**Trypanosoma cruzi TCDM_02024 SUI1 domain-containing protein**

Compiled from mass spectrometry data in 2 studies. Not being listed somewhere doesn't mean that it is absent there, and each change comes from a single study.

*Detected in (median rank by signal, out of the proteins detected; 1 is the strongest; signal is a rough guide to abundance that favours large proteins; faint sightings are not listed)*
- cultured cells; no. 1300 of 3400 (2 studies, 1100 to 1500)
- cultured cells (Trypanosoma cruzi with Rattus norvegicus); no. 1500 of 3100 (1 study)

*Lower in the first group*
- metacyclic trypomastigotes vs epimastigotes, in Trypanosoma cruzi Sylvio X10 metacyclic trypomastigotes purified from culture vs Trypanosoma cruzi Sylvio X10 epimastigotes from axenic culture: 1.8x (n=4)
- amastigotes vs epimastigotes, in Trypanosoma cruzi Sylvio X10 amastigotes purified from infected H9-C2 cardiomyocyte cultures vs Trypanosoma cruzi Sylvio X10 epimastigotes from axenic culture: 1.9x (n=4)